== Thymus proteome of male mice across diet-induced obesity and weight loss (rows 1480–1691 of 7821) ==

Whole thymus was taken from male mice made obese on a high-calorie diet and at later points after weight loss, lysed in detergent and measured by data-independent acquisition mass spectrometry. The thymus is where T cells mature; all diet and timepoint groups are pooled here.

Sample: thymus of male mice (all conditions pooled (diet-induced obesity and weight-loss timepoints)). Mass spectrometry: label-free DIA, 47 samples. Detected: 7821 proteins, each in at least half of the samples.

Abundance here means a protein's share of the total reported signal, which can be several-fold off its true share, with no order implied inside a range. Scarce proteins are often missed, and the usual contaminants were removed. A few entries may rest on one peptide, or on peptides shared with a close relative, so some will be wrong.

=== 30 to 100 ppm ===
gene	protein_id	description
Abhd14b	Q8VCR7	Putative protein-lysine deacylase ABHD14B
Actr1a	P61164	Alpha-centractin
Add1	Q9QYC0	Alpha-adducin
Add3	Q9QYB5	Gamma-adducin
Adprh	P54923	ADP-ribosylhydrolase ARH1
Agfg2	Q80WC7	Arf-GAP domain and FG repeat-containing protein 2
Agpat3	Q9D517	1-acyl-sn-glycerol-3-phosphate acyltransferase gamma
Akap12	Q9WTQ5	A-kinase anchor protein 12
Akr7a2	Q8CG76	Aflatoxin B1 aldehyde reductase member 2
Apmap	Q9D7N9	Adipocyte plasma membrane-associated protein
Arglu1	Q3UL36	Arginine and glutamate-rich protein 1
Arid1a	A2BH40	AT-rich interactive domain-containing protein 1A
Arl1	P61211	ADP-ribosylation factor-like protein 1
Arl8b	Q9CQW2	ADP-ribosylation factor-like protein 8B
Asrgl1	Q8C0M9	Isoaspartyl peptidase/L-asparaginase
Atp1b1	P14094	Sodium/potassium-transporting ATPase subunit beta-1
Atp2b4	Q6Q477	Plasma membrane calcium-transporting ATPase 4
Atp6v0d1	P51863	V-type proton ATPase subunit d 1
Atp6v1h	Q8BVE3	V-type proton ATPase subunit H
Atxn10	P28658	Ataxin-10
Bag3	Q9JLV1	BAG family molecular chaperone regulator 3
Bag6	Q9Z1R2	Large proline-rich protein BAG6
Bax	Q07813	Apoptosis regulator BAX
Bcl2	P10417	Apoptosis regulator Bcl-2
Bin2	D3Z6Q9	Bridging integrator 2
Bphl	Q8R164	Serine hydrolase BPHL
Ca1	P13634	Carbonic anhydrase 1
Camk4	P08414	Calcium/calmodulin-dependent protein kinase type IV
Capns1	O88456	Calpain small subunit 1
Casp8	O89110	Caspase-8
Ccar1	Q8CH18	Cell division cycle and apoptosis regulator protein 1
Ccar2	Q8VDP4	Cell cycle and apoptosis regulator protein 2
Cd4	P06332	T-cell surface glycoprotein CD4
Cd48	P18181	CD48 antigen
Cdk2	P97377	Cyclin-dependent kinase 2
Celf1	P28659	CUGBP Elav-like family member 1
Clns1a	Q61189	Methylosome subunit pICln
Cnot1	Q6ZQ08	CCR4-NOT transcription complex subunit 1
Cope	O89079	Coatomer subunit epsilon
Copg1	Q9QZE5	Coatomer subunit gamma-1
Cops5	O35864	COP9 signalosome complex subunit 5
Cops8	Q8VBV7	COP9 signalosome complex subunit 8
Copz1	P61924	Coatomer subunit zeta-1
Cox7a2	P48771	Cytochrome c oxidase subunit 7A2, mitochondrial
Cpsf7	Q8BTV2	Cleavage and polyadenylation specificity factor subunit 7
Cpt1a	P97742	Carnitine O-palmitoyltransferase 1, liver isoform
Creb1	Q01147	Cyclic AMP-responsive element-binding protein 1
Csad	Q9DBE0	Cysteine sulfinic acid decarboxylase
Cstf2t	Q8C7E9	Cleavage stimulation factor subunit 2 tau variant
Cybc1	Q3TYS2	Cytochrome b-245 chaperone 1
Dcxr	Q91X52	L-xylulose reductase
Ddx19a	Q61655	ATP-dependent RNA helicase DDX19A
Ddx42	Q810A7	ATP-dependent RNA helicase DDX42
Des	P31001	Desmin
Dhrs4	Q99LB2	Dehydrogenase/reductase SDR family member 4
Dnaja2	Q9QYJ0	DnaJ homolog subfamily A member 2
Dnajc3	Q91YW3	DnaJ homolog subfamily C member 3
Dnajc7	Q9QYI3	DnaJ homolog subfamily C member 7
Dnm1l	Q8K1M6	Dynamin-1-like protein
Dpysl3	Q62188	Dihydropyrimidinase-related protein 3
Drap1	Q9D6N5	Dr1-associated corepressor
Dsp	E9Q557	Desmoplakin
Dynll2	Q9D0M5	Dynein light chain 2, cytoplasmic
Eefsec	Q9JHW4	Selenocysteine-specific elongation factor
Ehd4	Q9EQP2	EH domain-containing protein 4
Eif2s3x	Q9Z0N1	Eukaryotic translation initiation factor 2 subunit 3, X-linked
Eif4g2	Q62448	Eukaryotic translation initiation factor 4 gamma 2
Elmo2	Q8BHL5	Engulfment and cell motility protein 2
Ephx1	Q9D379	Epoxide hydrolase 1
Eppk1	Q8R0W0	Epiplakin
Erlin2	Q8BFZ9	Erlin-2
Farsa	Q8C0C7	Phenylalanine--tRNA ligase alpha subunit
Fmo1	P50285	Flavin-containing monooxygenase 1
Fnbp1	Q80TY0	Formin-binding protein 1
Gatad2b	Q8VHR5	Transcriptional repressor p66-beta
Gc	P21614	Vitamin D-binding protein
Gls	D3Z7P3	Glutaminase kidney isoform, mitochondrial
Gnb3	Q61011	Guanine nucleotide-binding protein G(I)/G(S)/G(T) subunit beta-3
Gnpda1	O88958	Glucosamine-6-phosphate deaminase 1
Grpel1	Q99LP6	GrpE protein homolog 1, mitochondrial
Gstm2	P15626	Glutathione S-transferase Mu 2
Gstt2	Q61133	Glutathione S-transferase theta-2
Gstz1	Q9WVL0	Maleylacetoacetate isomerase
Gtf2b	P62915	Transcription initiation factor IIB
Hacd3	Q8K2C9	Very-long-chain (3R)-3-hydroxyacyl-CoA dehydratase 3
Hebp1	Q9R257	Heme-binding protein 1
Hk2	O08528	Hexokinase-2
Huwe1	Q7TMY8	E3 ubiquitin-protein ligase HUWE1
Ide	Q9JHR7	Insulin-degrading enzyme
Ik	Q9Z1M8	Protein Red
Ilk	O55222	Scaffold protein ILK
Impdh1	P50096	Inosine-5'-monophosphate dehydrogenase 1
Itga6	Q61739	Integrin alpha-6
Itpr2	Q9Z329	Inositol 1,4,5-trisphosphate-gated calcium channel ITPR2
Kctd12	Q6WVG3	BTB/POZ domain-containing protein KCTD12
Kpna2	P52293	Importin subunit alpha-1
Larp1	Q6ZQ58	La-related protein 1
Larp7	Q05CL8	La-related protein 7
Letm1	Q9Z2I0	Mitochondrial proton/calcium exchanger protein
Lman1	Q9D0F3	Protein ERGIC-53
Lrpprc	Q6PB66	Leucine-rich PPR motif-containing protein, mitochondrial
Lyar	Q08288	Cell growth-regulating nucleolar protein
Macf1	Q9QXZ0	Microtubule-actin cross-linking factor 1, isoforms 1/2/3/4
Map1s	Q8C052	Microtubule-associated protein 1S
Mccc1	Q99MR8	Methylcrotonoyl-CoA carboxylase subunit alpha, mitochondrial
Mcts1	Q9DB27	Malignant T-cell-amplified sequence 1
Mdp1	Q9D967	Magnesium-dependent phosphatase 1
Mecr	Q9DCS3	Enoyl-[acyl-carrier-protein] reductase, mitochondrial
Mpeg1	A1L314	Macrophage-expressed gene 1 protein
Mpz	P27573	Myelin protein P0
Mri1	Q9CQT1	Methylthioribose-1-phosphate isomerase
Msi2	Q920Q6	RNA-binding protein Musashi homolog 2
Msra	Q9D6Y7	Mitochondrial peptide methionine sulfoxide reductase
Mybpc3	O70468	Myosin-binding protein C, cardiac-type
Myl4	P09541	Myosin light chain 4
Myo1c	Q9WTI7	Unconventional myosin-Ic
Mzb1	Q9D8I1	Marginal zone B- and B1-cell-specific protein
Naaa	Q9D7V9	N-acylethanolamine-hydrolyzing acid amidase
Ndufa1	O35683	NADH dehydrogenase [ubiquinone] 1 alpha subcomplex subunit 1
Ndufa7	Q9Z1P6	NADH dehydrogenase [ubiquinone] 1 alpha subcomplex subunit 7
Ndufb7	Q9CR61	NADH dehydrogenase [ubiquinone] 1 beta subcomplex subunit 7
Necap2	Q9D1J1	Adaptin ear-binding coat-associated protein 2
Nefh	P19246	Neurofilament heavy polypeptide
Nfyb	P63139	Nuclear transcription factor Y subunit beta
Nfyc	P70353	Nuclear transcription factor Y subunit gamma
Nhp2	Q9CRB2	H/ACA ribonucleoprotein complex subunit 2
Nmt1	O70310	Glycylpeptide N-tetradecanoyltransferase 1
Nop10	Q9CQS2	H/ACA ribonucleoprotein complex subunit 3
Npl	Q9DCJ9	N-acetylneuraminate lyase
Nsun2	Q1HFZ0	RNA cytosine C(5)-methyltransferase NSUN2
Nt5c2	Q3V1L4	Cytosolic purine 5'-nucleotidase
Nudt16l1	Q8VHN8	Tudor-interacting repair regulator protein
Nup155	Q99P88	Nuclear pore complex protein Nup155
Nup50	Q9JIH2	Nuclear pore complex protein Nup50
Nup62	Q63850	Nuclear pore glycoprotein p62
Nxf1	Q99JX7	Nuclear RNA export factor 1
Ogt	Q8CGY8	UDP-N-acetylglucosamine--peptide N-acetylglucosaminyltransferase 110 kDa subunit
Oxct1	Q9D0K2	Succinyl-CoA:3-ketoacid coenzyme A transferase 1, mitochondrial
Pbdc1	Q9D0B6	Protein PBDC1
Pcyox1	Q9CQF9	Prenylcysteine oxidase 1
Pgm2	Q7TSV4	Phosphopentomutase
Plekho2	Q8K124	Pleckstrin homology domain-containing family O member 2
Plgrkt	Q9D3P8	Plasminogen receptor (KT)
Plp2	Q9R1Q7	Proteolipid protein 2
Plpbp	Q9Z2Y8	Pyridoxal phosphate homeostasis protein
Pls1	Q3V0K9	Plastin-1
Pmpca	Q9DC61	Mitochondrial-processing peptidase subunit alpha
Pold1	P52431	DNA polymerase delta catalytic subunit
Ppm1b	P36993	Protein phosphatase 1B
Preb	Q9WUQ2	Guanine nucleotide-exchange factor SEC12
Prpf4	Q9DAW6	U4/U6 small nuclear ribonucleoprotein Prp4
Prpf6	Q91YR7	Pre-mRNA-processing factor 6
Prss16	Q9QXE5	Thymus-specific serine protease
Psmd9	Q9CR00	26S proteasome non-ATPase regulatory subunit 9
Psmf1	Q8BHL8	Proteasome inhibitor PI31 subunit
Psph	Q99LS3	Phosphoserine phosphatase
Pycr2	Q922Q4	Pyrroline-5-carboxylate reductase 2
Pyhin1	Q8BV49	Pyrin and HIN domain-containing protein 1
Rab22a	P35285	Ras-related protein Rab-22A
Ralgapb	Q8BQZ4	Ral GTPase-activating protein subunit beta
Rbm25	B2RY56	RNA-binding protein 25
Rfc4	Q99J62	Replication factor C subunit 4
Rmdn1	Q9DCV4	Regulator of microtubule dynamics protein 1
Rnf213	E9Q555	E3 ubiquitin-protein ligase RNF213
Rpl27a	P14115	Large ribosomal subunit protein uL15
Rrbp1	Q99PL5	Ribosome-binding protein 1
Rrm2	P11157	Ribonucleoside-diphosphate reductase subunit M2
Sdhc	Q9CZB0	Succinate dehydrogenase cytochrome b560 subunit, mitochondrial
Sec61g	P60060	Protein transport protein Sec61 subunit gamma
Serpinc1	P32261	Antithrombin-III
Serpinh1	P19324	Serpin H1
Sf3b4	Q8QZY9	Splicing factor 3B subunit 4
Slc12a7	Q9WVL3	Solute carrier family 12 member 7
Smarcb1	Q9Z0H3	SWI/SNF-related matrix-associated actin-dependent regulator of chromatin subfamily B member 1
Smarce1	O54941	SWI/SNF-related matrix-associated actin-dependent regulator of chromatin subfamily E member 1
Snap23	O09044	Synaptosomal-associated protein 23
Snx1	Q9WV80	Sorting nexin-1
Snx12	O70493	Sorting nexin-12
Son	Q9QX47	Protein SON
Sp100	O35892	Nuclear autoantigen Sp-100
Spcs1	Q9D958	Signal peptidase complex subunit 1
Srp54	P14576	Signal recognition particle subunit SRP54
Stag2	O35638	Cohesin subunit SA-2
Stat3	P42227	Signal transducer and activator of transcription 3
Stim1	P70302	Stromal interaction molecule 1
Stoml2	Q99JB2	Stomatin-like protein 2, mitochondrial
Sugt1	Q9CX34	Protein SGT1 homolog
Tbl1xr1	Q8BHJ5	F-box-like/WD repeat-containing protein TBL1XR1
Them6	Q80ZW2	Protein THEM6
Thrsp	Q62264	Thyroid hormone-inducible hepatic protein
Thumpd1	Q99J36	THUMP domain-containing protein 1
Tinagl1	Q99JR5	Tubulointerstitial nephritis antigen-like
Tle3	Q08122	Transducin-like enhancer protein 3
Tmod3	Q9JHJ0	Tropomodulin-3
Tmsb4x	P20065	Thymosin beta-4
Tomm34	Q9CYG7	Mitochondrial import receptor subunit TOM34
Trappc3	O55013	Trafficking protein particle complex subunit 3
Trim41	Q5NCC3	E3 ubiquitin-protein ligase TRIM41
Trmt112	Q9DCG9	Multifunctional methyltransferase subunit TRM112-like protein
Tsnax	Q9QZE7	Translin-associated protein X
Tspo	P50637	Translocator protein
Ttc38	A3KMP2	Tetratricopeptide repeat protein 38
Txndc12	Q9CQU0	Thioredoxin domain-containing protein 12
U2surp	Q6NV83	U2 snRNP-associated SURP motif-containing protein
Ubxn7	Q6P5G6	UBX domain-containing protein 7
Ugp2	Q91ZJ5	UTP--glucose-1-phosphate uridylyltransferase
Usp7	Q6A4J8	Ubiquitin carboxyl-terminal hydrolase 7
Vasp	P70460	Vasodilator-stimulated phosphoprotein
Vps37a	Q8CHS8	Vacuolar protein sorting-associated protein 37A
Vrk1	Q80X41	Serine/threonine-protein kinase VRK1
Xpo5	Q924C1	Exportin-5
Zcchc8	Q9CYA6	Zinc finger CCHC domain-containing protein 8